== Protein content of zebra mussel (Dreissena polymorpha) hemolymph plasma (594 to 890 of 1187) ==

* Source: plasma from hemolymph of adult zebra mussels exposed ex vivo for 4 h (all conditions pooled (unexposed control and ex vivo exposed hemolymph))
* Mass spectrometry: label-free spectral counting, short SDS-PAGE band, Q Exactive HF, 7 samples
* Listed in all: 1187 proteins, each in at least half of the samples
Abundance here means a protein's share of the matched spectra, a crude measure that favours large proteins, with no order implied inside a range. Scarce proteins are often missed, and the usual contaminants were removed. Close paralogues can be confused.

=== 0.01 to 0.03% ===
CCHC-type domain-containing protein (DPMN_000110); Nucleosome assembly protein 1-like 1 (DPMN_000797); non-specific serine/threonine protein kinase (DPMN_000993); Uncharacterized protein (DPMN_001314); Chitin-binding type-2 domain-containing protein (DPMN_002023); Histone H2A (DPMN_003382); Glutathione S-transferase (DPMN_004069); Glutathione S-transferase (DPMN_004072); RING-type E3 ubiquitin transferase (DPMN_004161); Laminin subunit beta-1 (DPMN_004230); UspA domain-containing protein (DPMN_004528); Ferritin (DPMN_005114); alpha-L-fucosidase (DPMN_005267); non-specific serine/threonine protein kinase (DPMN_005434); Uncharacterized protein (DPMN_006176); Uncharacterized protein (DPMN_006628); Rieske domain-containing protein (DPMN_006726); Fibrinogen C-terminal domain-containing protein (DPMN_007927); Nudix hydrolase domain-containing protein (DPMN_008342); LIM zinc-binding domain-containing protein (DPMN_008445); Mitochondrial 3-ketoacyl-coa thiolase (DPMN_008950).
NADP-dependent oxidoreductase domain-containing protein (DPMN_009317); Sphingomyelin phosphodiesterase (DPMN_009325); Glycogen [starch] synthase (DPMN_010027); Cytosolic fatty-acid binding proteins domain-containing protein (DPMN_011592); P-type Ca(2+) transporter (DPMN_011761); Carboxylic ester hydrolase (DPMN_011865); Enoyl reductase (ER) domain-containing protein (DPMN_012866); Superoxide dismutase (DPMN_013072); Large ribosomal subunit protein uL11 (DPMN_014329); L-dopachrome isomerase (DPMN_014726); Peptidase S1 domain-containing protein (DPMN_016814); Sema domain-containing protein (DPMN_017330); Glutathione S-transferase (DPMN_017970); Prolyl endopeptidase (DPMN_021458); Proteasome subunit beta (DPMN_022449); Macroglobulin domain-containing protein (DPMN_022705); Short-chain collagen C4 (DPMN_024281); Serine/threonine-protein phosphatase (DPMN_025473); Uncharacterized protein (DPMN_025763); Serine hydroxymethyltransferase (DPMN_026357); Histone H3 (DPMN_026461).
PCI domain-containing protein (DPMN_026575); Sarcoplasmic calcium-binding protein (DPMN_026691); Uncharacterized protein (DPMN_027815); glutamine--fructose-6-phosphate transaminase (isomerizing) (DPMN_029945); PDZ and LIM domain protein Zasp (DPMN_030917); Sortilin-related receptor (DPMN_031557); Sushi domain-containing protein (DPMN_031693); Probable glycerol kinase (DPMN_031723); C1q domain-containing protein (DPMN_032099); small monomeric GTPase (DPMN_032545); Fibrinogen C-terminal domain-containing protein (DPMN_032593); Ankyrin (DPMN_032705); Caspase family p20 domain-containing protein (DPMN_035546); Integrin beta (DPMN_036861); Uncharacterized protein (DPMN_037632); 26S proteasome non-ATPase regulatory subunit 13 (DPMN_040898); long-chain-fatty-acid--CoA ligase (DPMN_041282); Uncharacterized protein (DPMN_042641); Sorting nexin-3 (DPMN_043234); Uncharacterized protein (DPMN_044458); Sulfotransferase domain-containing protein (DPMN_045902).
Adenosine deaminase (DPMN_046898); Calsyntenin C-terminal domain-containing protein (DPMN_047792); Beta-hexosaminidase (DPMN_048373); Malic enzyme (DPMN_050770); Malic enzyme NAD-binding domain-containing protein (DPMN_050874); Malic enzyme N-terminal domain-containing protein (DPMN_050876); Staphylococcal nuclease domain-containing protein 1 (DPMN_051193); Secreted protein (DPMN_052491); MRH domain-containing protein (DPMN_052498); Thioredoxin peroxidase (DPMN_052952); Serpin domain-containing protein (DPMN_055951); Coronin (DPMN_056136); Uncharacterized protein (DPMN_057000); Vitellinogen open beta-sheet domain-containing protein (DPMN_057004); phosphoglycerate dehydrogenase (DPMN_057570); AAA+ ATPase domain-containing protein (DPMN_057700); Carboxypeptidase (DPMN_057838); Tubulin alpha chain (DPMN_057971); Integrin beta (DPMN_058426); EF-hand domain-containing protein (DPMN_061345); Di-N-acetylchitobiase (DPMN_062221).
Laminin G domain-containing protein (DPMN_064740); Tyrosine-protein kinase (DPMN_064940); Proteasome subunit beta (DPMN_066479); Phosphotransferase (DPMN_066705); Fibrinogen C-terminal domain-containing protein (DPMN_067195); EF-hand domain-containing protein (DPMN_069916); Proteasome subunit alpha type (DPMN_070505); Methenyltetrahydrofolate synthase domain-containing protein (DPMN_070751); Selenoprotein W (DPMN_071657); Ig-like domain-containing protein (DPMN_072950); UMP-CMP kinase (DPMN_073872); Uncharacterized protein (DPMN_074247); Heat shock protein 70 (DPMN_076442); beta-mannosidase (DPMN_076550); Kielin/chordin-like protein (DPMN_076864); Nucleoside phosphorylase domain-containing protein (DPMN_077983); NodB homology domain-containing protein (DPMN_078222); Thyroglobulin type-1 domain-containing protein (DPMN_080232); Uncharacterized protein (DPMN_081111); Opine dehydrogenase domain-containing protein (DPMN_082281); Uroporphyrinogen decarboxylase (DPMN_083574).
EF-hand domain-containing protein (DPMN_084397); ATPase AAA-type core domain-containing protein (DPMN_084468); UV excision repair protein RAD23 (DPMN_084729); Uncharacterized protein (DPMN_085483); Stress-induced-phosphoprotein 1 (DPMN_087731); Uncharacterized protein (DPMN_088340); MD-2-related lipid-recognition domain-containing protein (DPMN_088796); Uncharacterized protein (DPMN_089306); Uncharacterized protein (DPMN_091793); Proteasome subunit alpha type (DPMN_093928); 3'(2'),5'-bisphosphate nucleotidase 1 (DPMN_095402); Serine/threonine protein phosphatase 2A regulatory subunit (DPMN_096078); Kindlin-2 N-terminal domain-containing protein (DPMN_096116); Peptidase S9 prolyl oligopeptidase catalytic domain-containing protein (DPMN_096337); EF-hand domain-containing protein (DPMN_096357); Uncharacterized protein (DPMN_096588); Tryptophan--tRNA ligase, cytoplasmic (DPMN_097311); Methyltransferase domain-containing protein (DPMN_097580); Uncharacterized protein (DPMN_098192); Calpain catalytic domain-containing protein (DPMN_099114); C1q domain-containing protein (DPMN_099130).
C-type lectin domain-containing protein (DPMN_099187); Phosphatidylinositol transfer protein N-terminal domain-containing protein (DPMN_100123); C-type lectin domain-containing protein (DPMN_100964); Uncharacterized protein (DPMN_101512); Microtubule-associated protein futsch (DPMN_103399); Uncharacterized protein (DPMN_104299); Uncharacterized protein (DPMN_105039); Uncharacterized protein (DPMN_105041); Vitellogenin domain-containing protein (DPMN_105049); Uncharacterized protein (DPMN_105051); Vitellogenin domain-containing protein (DPMN_105052); Peroxidase (DPMN_105256); PurE domain-containing protein (DPMN_107714); Tubulin beta chain (DPMN_108108); Tubulin beta chain (DPMN_108110); CD109 antigen (DPMN_108528); Tubulin alpha chain (DPMN_109679); AAA+ ATPase domain-containing protein (DPMN_110236); lysozyme (DPMN_110261); VWFA domain-containing protein (DPMN_110433); Uncharacterized protein (DPMN_110950).
Uncharacterized protein (DPMN_114026); Tyrosine-protein kinase (DPMN_115108); Uncharacterized protein (DPMN_115292); Lysosomal Pro-X carboxypeptidase (DPMN_116222); 40S ribosomal protein S3 (DPMN_117223); Dihydrolipoyl dehydrogenase (DPMN_117738); Actin-modulator (DPMN_118095); N-acyl-aliphatic-L-amino acid amidohydrolase (DPMN_118099); Uncharacterized protein (DPMN_118365); Uncharacterized protein (DPMN_118369); Dipeptidyl peptidase 1 (DPMN_120443); ADP-ribosylation factor (DPMN_120504); Uncharacterized protein (DPMN_121039); Probable glutamine--tRNA ligase (DPMN_121065); UBC core domain-containing protein (DPMN_121112); UspA domain-containing protein (DPMN_121496); Actin-modulator (DPMN_122645); Proteasome subunit beta (DPMN_124195); Guanine nucleotide-binding protein subunit beta (DPMN_124226); Costars domain-containing protein (DPMN_127654); Uncharacterized protein (DPMN_128578).
RRM domain-containing protein (DPMN_128758); Uncharacterized protein (DPMN_130621); Galectin (DPMN_130741); NTR domain-containing protein (DPMN_133450); Uncharacterized protein (DPMN_133650); Arrestin C-terminal-like domain-containing protein (DPMN_134151); EGF-like domain-containing protein (DPMN_134256); Uncharacterized protein (DPMN_135413); C1q domain-containing protein (DPMN_135949); C1q domain-containing protein (DPMN_138167); Uncharacterized protein (DPMN_138220); Short-chain collagen C4-like (DPMN_140526); Glutathione synthetase (DPMN_140667); C1q domain-containing protein (DPMN_143321); Tubulin beta chain (DPMN_143889); Cell wall hydrolase SleB domain-containing protein (DPMN_143993); Fibrinogen C-terminal domain-containing protein (DPMN_144637); Secreted protein (DPMN_145269); Fibrinogen C-terminal domain-containing protein (DPMN_145593); Uncharacterized protein (DPMN_146289); Uncharacterized protein (DPMN_147992).
Uncharacterized protein (DPMN_148574); Uncharacterized protein (DPMN_149287); Cytochrome c domain-containing protein (DPMN_149556); proteasome endopeptidase complex (DPMN_149697); Metalloendopeptidase (DPMN_150151); Uncharacterized protein (DPMN_151279); Uncharacterized protein (DPMN_153448); Sushi, von Willebrand factor type A, EGF and pentraxin domain-containing protein 1 (DPMN_153634); Uncharacterized protein (DPMN_153654); RRM domain-containing protein (DPMN_153994); Peptidase M16 C-terminal domain-containing protein (DPMN_154499); C1q domain-containing protein (DPMN_154578); Enoyl reductase (ER) domain-containing protein (DPMN_156160); Cathepsin L (DPMN_156842); Glycogen debranching enzyme C-terminal domain-containing protein (DPMN_157317); Septin (DPMN_159526); Uncharacterized protein (DPMN_159604); Uncharacterized protein (DPMN_160272); Uncharacterized protein (DPMN_160974); Uncharacterized protein (DPMN_161497); Uncharacterized protein (DPMN_162629).
Dihydropteridine reductase (DPMN_164062); Cathepsin L (DPMN_164722); galactosylceramidase (DPMN_165267); Protein sleepless (DPMN_165756); Fumarylacetoacetase-like C-terminal domain-containing protein (DPMN_168259); protein-tyrosine-phosphatase (DPMN_168460); DJ-1/PfpI domain-containing protein (DPMN_169386); Dynamin N-terminal domain-containing protein (DPMN_169964); ZP domain-containing protein (DPMN_170391); Carbonic anhydrase (DPMN_170993); Large ribosomal subunit protein eL14 (DPMN_171059); Uncharacterized protein (DPMN_172585); Fibrinogen C-terminal domain-containing protein (DPMN_173084); Uncharacterized protein (DPMN_173825); phosphoenolpyruvate carboxykinase (GTP) (DPMN_174515); Translin (DPMN_176342); vesicle-fusing ATPase (DPMN_176516); S-methyl-5'-thioadenosine phosphorylase (DPMN_177106); Uncharacterized protein (DPMN_178320); Alpha-2-macroglobulin bait region domain-containing protein (DPMN_178341); Uncharacterized protein (DPMN_178345).
Alpha-macroglobulin-like TED domain-containing protein (DPMN_178347); DUF4773 domain-containing protein (DPMN_181113); Uncharacterized protein (DPMN_181446); Myosin heavy chain (DPMN_182601); Pyrroline-5-carboxylate reductase (DPMN_182961); Fibrinogen C-terminal domain-containing protein (DPMN_184616); Alpha-macroglobulin-like TED domain-containing protein (DPMN_186244); Uncharacterized protein (DPMN_186676); Uncharacterized protein (DPMN_186937); SCP domain-containing protein (DPMN_187403); C1q domain-containing protein (DPMN_190403); C1q domain-containing protein (DPMN_190405); Uncharacterized protein (DPMN_190471); fumarate hydratase (DPMN_191874); Histone H2B (DPMN_194676).

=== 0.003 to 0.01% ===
type I protein arginine methyltransferase (DPMN_001207); GST N-terminal domain-containing protein (DPMN_005030); Dynein light chain (DPMN_007222); Serine/threonine-protein phosphatase (DPMN_009335); Chitin-binding type-2 domain-containing protein (DPMN_010176); Uncharacterized protein (DPMN_017991); Uncharacterized protein (DPMN_018846); Chitinase (DPMN_026058); Uncharacterized protein (DPMN_027650).
Uncharacterized protein (DPMN_029311); ShKT domain-containing protein (DPMN_032101); E2 ubiquitin-conjugating enzyme (DPMN_034329); Myosin tail domain-containing protein (DPMN_036197); Neurexin (DPMN_039745); Homogentisate 1,2-dioxygenase (DPMN_052066); Coronin (DPMN_056137); N-acetylgalactosamine kinase (DPMN_060662); VWFC domain-containing protein (DPMN_064741).
Peptidoglycan-recognition protein (DPMN_065851); 26S proteasome regulatory subunit RPN3 (DPMN_078434); Uncharacterized protein (DPMN_083593); Proteasome subunit alpha type (DPMN_084568); Uncharacterized protein (DPMN_095794); Protein-glucosylgalactosylhydroxylysine glucosidase (DPMN_096779); WAP domain-containing protein (DPMN_097760); Xanthine dehydrogenase (DPMN_101836); Uncharacterized protein (DPMN_108061).
Actin-related protein 2/3 complex subunit 5 (DPMN_111795); Small ribosomal subunit protein eS1 (DPMN_115966); Uncharacterized protein (DPMN_116263); ADF-H domain-containing protein (DPMN_129831); Heme-binding protein 2 (DPMN_129948); STING ligand-binding domain-containing protein (DPMN_132243); Collagen IV NC1 domain-containing protein (DPMN_136100); Aldehyde dehydrogenase domain-containing protein (DPMN_137935); FAS1 domain-containing protein (DPMN_143987).
C1q domain-containing protein (DPMN_144285); Uncharacterized protein (DPMN_146427); IF rod domain-containing protein (DPMN_148572); Peroxisomal bifunctional enzyme (DPMN_149444); Small ribosomal subunit protein uS13 (DPMN_152535); U5 small nuclear ribonucleoprotein 200 kDa helicase (DPMN_166285); Uncharacterized protein (DPMN_166869); Lysine--tRNA ligase (DPMN_170395); Programmed cell death protein 6 (DPMN_173092).
Phosphoinositide phospholipase C (DPMN_174370); Tyrosinase copper-binding domain-containing protein (DPMN_175475); Uncharacterized protein (DPMN_183178); NADPH-dependent FMN reductase-like domain-containing protein (DPMN_187333); PABC domain-containing protein (DPMN_187705); Uncharacterized protein (DPMN_188460).